**Staphylococcus aureus Cysteine--tRNA ligase (cysS)**

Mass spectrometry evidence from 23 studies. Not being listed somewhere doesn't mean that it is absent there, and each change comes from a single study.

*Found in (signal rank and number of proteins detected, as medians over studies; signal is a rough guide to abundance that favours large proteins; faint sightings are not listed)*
cultured cells; no. 300 of 1300 (22 studies, middle half 270 to 340)

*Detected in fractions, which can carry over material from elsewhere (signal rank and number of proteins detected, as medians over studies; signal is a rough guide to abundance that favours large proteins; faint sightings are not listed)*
cultured cells, insoluble fraction; no. 160 of 600 (1 study)
cultured cells, culture medium; no. 220 of 800 (1 study)

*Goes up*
cells of Staphylococcus aureus USA300 LAC grown in TSB; 16 h vs 3 h of growth: 1.7-fold (n=4)
secreted proteins from Staphylococcus aureus USA300 LAC cultures grown in TSB; 16 h vs 3 h of growth: 1.6-fold (n=4)

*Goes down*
ciprofloxacin-sensitive Staphylococcus aureus (strain NCTC 8325 background); A549 cell infection environment vs TSB medium: 1.7-fold (n=3)
Staphylococcus aureus JE2 (MRSA) cultures grown on agar; growth in milk vs growth on BHI: 1.9-fold (n=5)
Staphylococcus aureus JE2 (MRSA) cultures grown on agar; growth in milk vs growth on bovine serum: 2.1-fold (n=5)